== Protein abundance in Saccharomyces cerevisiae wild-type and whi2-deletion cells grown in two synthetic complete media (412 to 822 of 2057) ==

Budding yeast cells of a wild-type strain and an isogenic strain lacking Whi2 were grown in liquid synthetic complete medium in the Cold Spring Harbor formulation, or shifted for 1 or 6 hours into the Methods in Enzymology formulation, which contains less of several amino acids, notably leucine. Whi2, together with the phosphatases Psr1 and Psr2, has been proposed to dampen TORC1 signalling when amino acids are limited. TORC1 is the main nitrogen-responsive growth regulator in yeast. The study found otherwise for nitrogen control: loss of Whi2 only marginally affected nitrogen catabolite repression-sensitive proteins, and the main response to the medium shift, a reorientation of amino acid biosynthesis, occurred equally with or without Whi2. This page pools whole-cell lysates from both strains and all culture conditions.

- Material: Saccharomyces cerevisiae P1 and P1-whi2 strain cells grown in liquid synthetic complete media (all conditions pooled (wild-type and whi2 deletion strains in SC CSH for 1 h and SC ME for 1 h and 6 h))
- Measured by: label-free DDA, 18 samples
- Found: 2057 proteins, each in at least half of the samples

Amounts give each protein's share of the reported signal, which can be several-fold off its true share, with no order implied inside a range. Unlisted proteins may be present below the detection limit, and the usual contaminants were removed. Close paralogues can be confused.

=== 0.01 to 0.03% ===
Alanine/arginine aminopeptidase (AAP1); Phosphoribosylaminoimidazole-succinocarboxamide synthase (ADE1); Adenylosuccinate synthetase (ADE12); Bifunctional purine biosynthesis protein ADE16 (ADE16); Amidophosphoribosyltransferase (ADE4); Probable oxidoreductase AIM17 (AIM17); D-arabinono-1,4-lactone oxidase (ALO1); Alpha-mannosidase (AMS1); Protein APA1 (APA1).
Vacuolar aminopeptidase 1 (APE1); Adenine phosphoribosyltransferase 1 (APT1); Actin-related protein 2/3 complex subunit 2 (ARC35); Actin-related protein 2/3 complex subunit 1 (ARC40); ADP-ribosylation factor 2 (ARF2); Ornithine carbamoyltransferase (ARG3); Arginine biosynthesis bifunctional protein ArgJ, mitochondrial (ARG7); Acetylornithine aminotransferase, mitochondrial (ARG8); ADP-ribosylation factor-like protein 1 (ARL1).
Phospho-2-dehydro-3-deoxyheptonate aldolase, phenylalanine-inhibited (ARO3); Actin-related protein 2 (ARP2); Probable metalloprotease ARX1 (ARX1); Alcohol O-acetyltransferase 2 (ATF2); ATP synthase subunit gamma, mitochondrial (ATP3); ATP synthase subunit 5, mitochondrial (ATP5); ATP synthase subunit d, mitochondrial (ATP7); Branched-chain-amino-acid aminotransferase, cytosolic (BAT2); Protein BMH2 (BMH2).
3-hydroxyanthranilate 3,4-dioxygenase (BNA1); F-actin-capping protein subunit alpha (CAP1); Arginase (CAR1); T-complex protein 1 subunit epsilon (CCT5); T-complex protein 1 subunit eta (CCT7); Phosphatidate cytidylyltransferase (CDS1); Citrate synthase, mitochondrial (CIT1); Cytochrome b-c1 complex subunit 1, mitochondrial (COR1); Peptidyl-prolyl cis-trans isomerase D (CPR5).
Carboxypeptidase S (CPS1); Exportin-1 (CRM1); Coronin-like protein (CRN1); Cruciform DNA-recognizing protein 1 (CRP1); Phosphatidylinositol transfer protein CSR1 (CSR1); ATP-dependent RNA helicase DBP3 (DBP3); ATP-dependent RNA helicase DBP5 (DBP5); m7GpppX diphosphatase (DCS1); Stress protein DDR48 (DDR48).
RNA polymerase II degradation factor 1 (DEF1); ATP-dependent RNA helicase DHH1 (DHH1); Diphthine methyl ester synthase (DPH5); ATP-dependent RNA helicase DRS1 (DRS1); Glucan endo-1,3-beta-D-glucosidase 1 (DSE4); Inactive metallocarboxypeptidase ECM14 (ECM14); Putative glucokinase-2 (EMI2); Ribosome biogenesis protein ERB1 (ERB1); Mevalonate kinase (ERG12).
3-keto-steroid reductase ERG27 (ERG27); Ergosterol biosynthetic protein 28 (ERG28); Delta(7)-sterol 5(6)-desaturase ERG3 (ERG3); C-22 sterol desaturase ERG5 (ERG5); Phosphomevalonate kinase (ERG8); Enhancer of translation termination 1 (ETT1); Glucan 1,3-beta-glucosidase I/II (EXG1); Long-chain-fatty-acid--CoA ligase 1 (FAA1); Long-chain-fatty-acid--CoA ligase 4 (FAA4).
Cytosine deaminase (FCY1); 1,3-beta-glucan synthase component FKS1 (FKS1); FK506-binding protein 1 (FPR1); Fumarate hydratase, mitochondrial (FUM1); Protein GCN20 (GCN20); Serine/threonine-protein phosphatase PP1-2 (GLC7); Glyoxalase I (GLO1); NADPH-dependent methylglyoxal reductase GRE2 (GRE2); NADPH-dependent aldose reductase GRE3 (GRE3).
Glucose-signaling factor 2 (GSF2); Hsp90 co-chaperone HCH1 (HCH1); Ferrochelatase, mitochondrial (HEM15); Delta-aminolevulinic acid dehydratase (HEM2); Oxysterol-binding protein homolog 5 (HES1); ATP phosphoribosyltransferase (HIS1); Histidinol-phosphate aminotransferase (HIS5); Protein HMF1 (HMF1); Adenosine 5'-monophosphoramidase HNT1 (HNT1).
Mitogen-activated protein kinase HOG1 (HOG1); Aspartokinase (HOM3); 10 kDa heat shock protein, mitochondrial (HSP10); Heat shock protein 26 (HSP26); ATP-dependent molecular chaperone HSP82 (HSP82); Elongator complex protein 1 (IKI3); Inosine-5'-monophosphate dehydrogenase 4 (IMD4); Importin subunit beta-1 (KAP95); 2-oxoglutarate dehydrogenase, mitochondrial (KGD1).
Glycolipid 2-alpha-mannosyltransferase (KRE2); RNA cytidine acetyltransferase (KRE33); Protein KRI1 (KRI1); Alpha-1,2 mannosyltransferase KTR1 (KTR1); Cysteine proteinase 1, mitochondrial (LAP3); Serine palmitoyltransferase 1 (LCB1); La protein homolog (LHP1); Saccharopine dehydrogenase [NAD(+), L-lysine-forming] (LYS1); Homoisocitrate dehydrogenase, mitochondrial (LYS12).
Saccharopine dehydrogenase [NADP(+), L-glutamate-forming] (LYS9); NAD-dependent malic enzyme, mitochondrial (MAE1); Metacaspase-1 (MCA1); Malate dehydrogenase, peroxisomal (MDH3); Midasin (MDN1); Elongation factor G, mitochondrial (MEF1); 3'(2'),5'-bisphosphate nucleotidase (MET22); Protein MRH1 (MRH1); Methylthioribose-1-phosphate isomerase (MRI1).
Ribosome assembly factor MRT4 (MRT4); Putative aldehyde dehydrogenase-like protein YHR039C (MSC7); Myosin-2 (MYO2); N-terminal acetyltransferase A complex subunit NAT1 (NAT1); H/ACA ribonucleoprotein complex subunit NHP2 (NHP2); Non-histone chromosomal protein 6A (NHP6A); Nucleolar GTP-binding protein 1 (NOG1); 25S rRNA (cytosine(2870)-C(5))-methyltransferase (NOP2); Pescadillo homolog (NOP7).
Cytosolic neutral trehalase (NTH1); Nuclear GTP-binding protein NUG1 (NUG1); Oxysterol-binding protein homolog 7 (OSH7); Polyamine N-acetyltransferase 1 (PAA1); Phosphoacetylglucosamine mutase (PCM1); Protein disulfide-isomerase (PDI1); Pleiotropic ABC efflux transporter of multiple drugs (PDR5); Pyridoxamine 5'-phosphate oxidase (PDX3); Saccharopepsin (PEP4).
4-nitrophenylphosphatase (PHO13); SRP-independent targeting protein 3 (PHO88); Dolichyl-phosphate-mannose--protein mannosyltransferase 1 (PMT1); Dolichyl-phosphate-mannose--protein mannosyltransferase 2 (PMT2); Serine/threonine-protein phosphatase PP2A-2 catalytic subunit (PPH22); Polyphosphatase (PPX1); Cerevisin (PRB1); Saccharolysin (PRD1); Probable proteasome subunit alpha type-7 (PRE10).
Proteasome subunit beta type-7 (PRE4); Proteasome subunit alpha type-6 (PRE5); Proteasome subunit alpha type-4 (PRE6); Proteasome subunit alpha type-2 (PRE8); Proteasome subunit alpha type-3 (PRE9); Pyrroline-5-carboxylate reductase (PRO3); Pre-mRNA-splicing factor ATP-dependent RNA helicase PRP43 (PRP43); Ribose-phosphate pyrophosphokinase 1 (PRS1); Ribose-phosphate pyrophosphokinase 3 (PRS3).
Ribose-phosphate pyrophosphokinase 5 (PRS5); Nuclear and cytoplasmic polyadenylated RNA-binding protein PUB1 (PUB1); Proteasome subunit alpha type-5 (PUP2); Pyruvate carboxylase 1 (PYC1); Cytochrome b-c1 complex subunit 2, mitochondrial (QCR2); Ras-like protein 2 (RAS2); Rho GDP-dissociation inhibitor (RDI1); 3,4-dihydroxy-2-butanone 4-phosphate synthase (RIB3); Riboflavin synthase (RIB5).
Ribose-5-phosphate isomerase (RKI1); Ran GTPase-activating protein 1 (RNA1); Ribonucleoside-diphosphate reductase large chain 1 (RNR1); DNA-directed RNA polymerase II subunit RPB2 (RPB2); DNA-directed RNA polymerases I and III subunit RPAC1 (RPC40); Large ribosomal subunit protein eL21A (RPL21A); Large ribosomal subunit protein eL24A (RPL24A); Large ribosomal subunit protein eL33B (RPL33B); Large ribosomal subunit protein eL39 (RPL39).
Large ribosomal subunit protein eL8A (RPL8A); 26S proteasome regulatory subunit RPN10 (RPN10); 26S proteasome regulatory subunit RPN2 (RPN2); 26S proteasome regulatory subunit RPN3 (RPN3); 26S proteasome regulatory subunit RPN5 (RPN5); 26S proteasome regulatory subunit RPN6 (RPN6); 26S proteasome regulatory subunit RPN8 (RPN8); 26S proteasome regulatory subunit RPN9 (RPN9); Large ribosomal subunit protein P2A (RPP2A).
26S proteasome regulatory subunit 7 homolog (RPT1); 26S proteasome regulatory subunit 4 homolog (RPT2); 26S proteasome regulatory subunit 6B homolog (RPT3); 26S proteasome subunit RPT4 (RPT4); 26S proteasome regulatory subunit 6A (RPT5); 26S proteasome regulatory subunit 8 homolog (RPT6); Ribosomal RNA-processing protein 12 (RRP12); tRNA (34-2'-O)-methyltransferase regulator RTT10 (RTT10); RuvB-like protein 1 (RVB1).
RuvB-like protein 2 (RVB2); Reduced viability upon starvation protein 167 (RVS167); Homocysteine S-methyltransferase 2 (SAM4); Proteasome subunit alpha type-1 (SCL1); Vesicle-associated membrane protein-associated protein SCS2 (SCS2); Alpha-soluble NSF attachment protein (SEC17); Vesicular-fusion protein SEC18 (SEC18); Protein transport protein SEC24 (SEC24); Protein translocation protein SEC63 (SEC63).
ADP-ribosylation factor guanine nucleotide-exchange factor SEC7 (SEC7); D-3-phosphoglycerate dehydrogenase 1 (SER3); Protein arginine N-methyltransferase SFM1 (SFM1); Protein SLA2 (SLA2); Superoxide dismutase [Cu-Zn] (SOD1); 6-phosphogluconolactonase 3 (SOL3); FACT complex subunit SPT16 (SPT16); Transcription elongation factor SPT6 (SPT6); Importin subunit alpha (SRP1).
Adenylyl cyclase-associated protein (SRV2); Protein SSD1 (SSD1); Sec sixty-one protein homolog (SSH1); CAAX prenyl protease 1 (STE24); Eukaryotic translation initiation factor eIF-1 (SUI1); Eukaryotic translation initiation factor 2 subunit beta (SUI3); Tricalbin-3 (TCB3); T-complex protein 1 subunit alpha (TCP1); Carboxypeptidase Y inhibitor (TFS1).
Eukaryotic translation initiation factor 1A (TIF11); Eukaryotic translation initiation factor 3 subunit G (TIF35); Eukaryotic initiation factor 4F subunit p150 (TIF4631); Eukaryotic translation initiation factor 5 (TIF5); Translation machinery-associated protein 20 (TMA20); Trans-aconitate 3-methyltransferase (TMT1); Mitochondrial import receptor subunit TOM40 (TOM40); Probable circularly permuted 1,3-beta-glucanase TOS1 (TOS1); Prolyl 3,4-dihydroxylase TPA1 (TPA1).
Trehalose-phosphatase (TPS2); Thioredoxin-1 (TRX1); Peroxiredoxin TSA2 (TSA2); Tubulin alpha-1 chain (TUB1); Elongation factor Tu, mitochondrial (TUF1); General transcriptional corepressor TUP1 (TUP1); Twinfilin-1 (TWF1); Ubiquitin-conjugating enzyme E2 4 (UBC4); Ubiquitin carboxyl-terminal hydrolase 6 (UBP6).
4-aminobutyrate aminotransferase (UGA1); Uridylate kinase (URA6); U3 small nucleolar RNA-associated protein 22 (UTP22); V-type proton ATPase subunit G (VMA10); V-type proton ATPase subunit d (VMA6); Tryptophan--tRNA ligase, cytoplasmic (WRS1); Uncharacterized protein YBR053C (YBR053C); Uncharacterized glycosyl hydrolase YBR056W (YBR056W); Flavoprotein-like protein YCP4 (YCP4).
Putative carboxymethylenebutenolidase (YDL086W); MYG1 protein YER156C (YER156C); Protein YGP1 (YGP1); Eukaryotic translation initiation factor 2A (YGR054W); Prenylated Rab acceptor 1 (YIP3); S-formylglutathione hydrolase (YJL068C); Uncharacterized protein YLR257W (YLR257W); Damage-control phosphatase YMR027W (YMR027W); Uncharacterized protein YMR178W (YMR178W).
Nucleoside diphosphate kinase (YNK1); Uncharacterized protein YNL208W (YNL208W); GTP-binding protein YPT32/YPT11 (YPT32); GTP-binding protein YPT52 (YPT52); Ypt/Rab-type GTPase YPT7 (YPT7); RNA annealing protein YRA1 (YRA1); Ran-specific GTPase-activating protein 1 (YRB1); Protein YRO2 (YRO2); ADP-ribose pyrophosphatase (YSA1).
Protein ZEO1 (ZEO1).

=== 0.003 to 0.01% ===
Phosphoribosylaminoimidazole carboxylase (ADE2); Probable electron transfer flavoprotein subunit alpha, mitochondrial (AIM45); Potassium-activated aldehyde dehydrogenase, mitochondrial (ALD4); Actin-related protein 2/3 complex subunit 3 (ARC18); L-asparaginase 1 (ASP1); Iron-sulfur clusters transporter ATM1, mitochondrial (ATM1); NADPH-dependent 1-acyldihydroxyacetone phosphate reductase (AYR1); Myosin tail region-interacting protein MTI1 (BBC1); cAMP-dependent protein kinase regulatory subunit (BCY1); Probable kynurenine--oxoglutarate transaminase BNA3 (BNA3); Ribosome biogenesis protein BRX1 (BRX1); Protein CAJ1 (CAJ1); Cell division control protein 10 (CDC10); Cell division control protein 12 (CDC12); Cell division control protein 3 (CDC3); General negative regulator of transcription subunit 1 (CDC39); Catabolic L-serine/threonine dehydratase (CHA1); Phosphatidylethanolamine N-methyltransferase (CHO2); Probable electron transfer flavoprotein subunit beta (CIR1); Carbamoyl phosphate synthase arginine-specific small chain (CPA1); Mannosyl-oligosaccharide glucosidase (CWH41); Protein DOA1 (DOA1); Protein DOP1 (DOP1); Urea amidolyase (DUR1,2); Proteasome component ECM29 (ECM29); Protein EGT2 (EGT2); Medium-chain fatty acid ethyl ester synthase/esterase 2 (EHT1); Fatty acid elongase 3 (ELO3); ER membrane protein complex subunit 1 (EMC1).
Endosomal protein P24B (EMP24); Epsin-3 (ENT3); Delta(24(24(1)))-sterol reductase ERG4 (ERG4); Endoplasmic oxidoreductin-1 (ERO1); Protein ERP1 (ERP1); Endoplasmic reticulum vesicle protein 25 (ERV25); Pre-rRNA-processing protein ESF1 (ESF1); Iron transport multicopper oxidase FET3 (FET3); Peptidyl-prolyl cis-trans isomerase FPR2 (FPR2); FK506-binding protein 4 (FPR4); ADP-ribosylation factor GTPase-activating protein GCS1 (GCS1); Aminomethyltransferase, mitochondrial (GCV1); Glycine dehydrogenase (decarboxylating), mitochondrial (GCV2); Glycine cleavage system H protein, mitochondrial (GCV3); Glycerol 2-dehydrogenase (NADP(+)) (GCY1); Guanosine-diphosphatase (GDA1); Golgi to ER traffic protein 4 (GET4); ADP-ribosylation factor-binding protein GGA2 (GGA2); Mitochondrial GTP/GDP carrier protein 1 (GGC1); Phosphoglycerate mutase 3 (GPM3); Glutathione peroxidase-like peroxiredoxin 2 (GPX2); Glutathione synthetase GSH2 (GSH2); ATP-dependent RNA helicase HAS1 (HAS1); 5-aminolevulinate synthase, mitochondrial (HEM1); Histone H3 (HHT1); 1-(5-phosphoribosyl)-5-[(5-phosphoribosylamino)methylideneamino] imidazole-4-carboxamide isomerase (HIS6); 3-hydroxy-3-methylglutaryl-coenzyme A reductase 1 (HMG1); Hypoxanthine-guanine phosphoribosyltransferase (HPT1); Nuclear polyadenylated RNA-binding protein 4 (HRP1).
Low-affinity glucose transporter HXT1 (HXT1); Glutathione peroxidase-like peroxiredoxin HYR1 (HYR1); Isocitrate dehydrogenase [NAD] subunit 1, mitochondrial (IDH1); Isopentenyl-diphosphate delta-isomerase (IDI1); Very-long-chain 3-oxoacyl-CoA reductase (IFA38); Leucine aminopeptidase 2 (LAP2); Serine palmitoyltransferase 2 (LCB2); 2-isopropylmalate synthase 2, mitochondrial (LEU9); Heat shock protein 70 homolog LHS1 (LHS1); Deoxyhypusine hydroxylase (LIA1); LAS seventeen-binding protein 3 (LSB3); Succinate--CoA ligase [ADP-forming] subunit beta, mitochondrial (LSC2); Large subunit GTPase 1 (LSG1); Protein LSO2 (LSO2); Homocitrate synthase, cytosolic isozyme (LYS20); Methionine aminopeptidase 2 (MAP2); Malate dehydrogenase, mitochondrial (MDH1); Ubiquitin-like protein MDY2 (MDY2); ATP-dependent RNA helicase DOB1 (MTR4); Myosin-5 (MYO5); Nucleosome assembly protein (NAP1); NGG1-interacting factor 3 (NIF3); 60S ribosomal export protein NMD3 (NMD3); Nucleolar complex protein 2 (NOC2); Nucleolar protein 12 (NOP12); Serine/arginine (SR)-type shuttling mRNA binding protein NPL3 (NPL3); Nucleoporin NSP1 (NSP1); Nucleoporin NUP2 (NUP2); Mitochondrial oxaloacetate transport protein (OAC1).
Phosphatidyl-N-methylethanolamine N-methyltransferase (OPI3); Oxysterol-binding protein homolog 6 (OSH6); Dolichyl-diphosphooligosaccharide--protein glycosyltransferase subunit 1 (OST1); Actin cytoskeleton-regulatory complex protein PAN1 (PAN1); 2-dehydropantoate 2-reductase (PAN5); Pantoate--beta-alanine ligase (PAN6); Oxalate--CoA ligase (PCS60); Prohibitin-1 (PHB1); Calcium-transporting ATPase 1 (PMR1); Probable phosphoglycerate mutase PMU1 (PMU1); Purine nucleoside phosphorylase (PNP1); FACT complex subunit POB3 (POB3); Proteasome subunit beta type-5 (PRE2); Proteasome subunit beta type-1 (PRE3); Proteasome subunit beta type-6 (PRE7); Glutamate 5-kinase (PRO1); Importin subunit beta-3 (PSE1); Proteasome subunit beta type-3 (PUP3); Multisubstrate pseudouridine synthase 7 (PUS7); Pyruvate kinase 2 (PYK2); Glutamine-dependent NAD(+) synthetase (QNS1); UDP-N-acetylglucosamine pyrophosphorylase (QRI1); UV excision repair protein RAD23 (RAD23); Ribosome-interacting GTPase 2 (RBG2); Regulation of enolase protein 1 (REE1); Resistance to glucose repression protein 1 (REG1); Coatomer subunit delta (RET2); Replication factor A protein 1 (RFA1); DNA-directed RNA polymerase I subunit RPA49 (RPA49).
DNA-directed RNA polymerases I, II, and III subunit RPABC1 (RPB5); Ribulose-phosphate 3-epimerase (RPE1); Large ribosomal subunit protein uL24A (RPL26A); Ubiquitin carboxyl-terminal hydrolase RPN11 (RPN11); 26S proteasome regulatory subunit RPN7 (RPN7); Large ribosomal subunit protein P2B (RPP2B); Ribosome assembly protein RRB1 (RRB1); Regulator of ribosome biosynthesis (RRS1); E3 ubiquitin-protein ligase RSP5 (RSP5); Protein transport protein SEC61 (SEC61); Phosphoserine phosphatase (SER2); S-(hydroxymethyl)glutathione dehydrogenase (SFA1); Phosphatidylinositol transfer protein SFH5 (SFH5); Mitogen-activated protein kinase SLT2/MPK1 (SLT2); Superoxide dismutase [Mn], mitochondrial (SOD2); ATP-dependent rRNA helicase SPB4 (SPB4); Ribosome assembly protein SQT1 (SQT1); Guanine nucleotide exchange factor SRM1 (SRM1); Signal recognition particle subunit SRP72 (SRP72); A-factor-processing enzyme (STE23); Nuclear cap-binding protein complex subunit 1 (STO1); Importin beta SMX1 (SXM1); Protein TMA108 (TMA108); Translation machinery-associated protein 7 (TMA7); Mitochondrial import receptor subunit TOM70 (TOM70); tRNA (guanine(26)-N(2))-dimethyltransferase, mitochondrial (TRM1); tRNA (guanine-N(7)-)-methyltransferase non-catalytic subunit TRM82 (TRM82); U3 small nucleolar RNA-associated protein 10 (UTP10); Vacuolar protein 8 (VAC8).
V-type proton ATPase subunit D (VMA8); Dolichyl-diphosphooligosaccharide--protein glycosyltransferase subunit WBP1 (WBP1); Pyridoxal phosphate homeostasis protein (YBL036C); Uncharacterized peptidase YFR006W (YFR006W); Putative zinc metalloproteinase YIL108W (YIL108W); Uncharacterized oxidoreductase YIR035C (YIR035C); Probable pseudouridine-5'-phosphatase YKL033W-A (YKL033W-A); IML2-like protein YKR018C (YKR018C); Uncharacterized protein YNL108C (YNL108C); Probable dipeptidyl peptidase 3 (YOL057W); Serine/threonine-protein kinase YPK1 (YPK1); GTP-binding protein YPT31/YPT8 (YPT31); Ribosome biogenesis protein YTM1 (YTM1).